== Metabolites identified in cantaloupe melon fruit (Cucumis melo) ==

Cantaloupe melon fruit was extracted and analysed by untargeted liquid chromatography with tandem mass spectrometry as part of a survey of many foods. Compound names come from matching fragment spectra to reference libraries and cover only a handful of the fruit's metabolites.

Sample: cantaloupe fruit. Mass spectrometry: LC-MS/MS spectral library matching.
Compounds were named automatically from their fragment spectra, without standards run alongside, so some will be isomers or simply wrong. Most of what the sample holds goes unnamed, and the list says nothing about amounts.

* N6-Succinyladenosine
* N6-Threonylcarbamoyladenosine
* Phenylalanine
* Tryptophan
* Tyrosine

Besides common aromatic amino acids, the matches include N6-threonylcarbamoyladenosine, a modified nucleoside found in transfer RNA of all organisms, and N6-succinyladenosine, which is related to purine synthesis.